Solanum lycopersicum A0A3Q7I8V2 – 26S proteasome non-ATPase regulatory subunit 2 homolog

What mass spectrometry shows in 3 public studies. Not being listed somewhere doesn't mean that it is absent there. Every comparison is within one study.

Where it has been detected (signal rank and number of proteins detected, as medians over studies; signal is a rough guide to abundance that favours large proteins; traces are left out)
* stamen	rank 150 of 2100 (1 study)
* leaf	rank 1100 of 2100 (1 study)

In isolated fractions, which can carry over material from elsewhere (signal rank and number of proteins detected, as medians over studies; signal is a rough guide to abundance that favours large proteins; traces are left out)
* phloem exudate	rank 350 of 1900 (1 study)